Title: ATP-dependent 6-phosphofructokinase (pfklb) in Danio rerio

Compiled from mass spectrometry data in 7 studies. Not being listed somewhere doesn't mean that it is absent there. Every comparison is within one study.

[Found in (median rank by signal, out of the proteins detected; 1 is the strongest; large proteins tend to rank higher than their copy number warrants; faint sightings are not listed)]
* embryo; #500 of 3800 (1 study)
* tectum and habenula; #280 of 720 (1 study)
* medulla oblongata; #270 of 580 (1 study)
* liver; #1000 of 5200 (1 study)
* sperm; #1000 of 4700 (1 study)
* telencephalon; #440 of 700 (1 study)
* eye; #1100 of 2700 (1 study)
* larval trunk; #2500 of 5700 (1 study)

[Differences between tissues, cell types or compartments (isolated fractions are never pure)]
* lens nucleus vs lens cortex [lens of adult wild-type AB zebrafish]: 1.5× lower (n=3)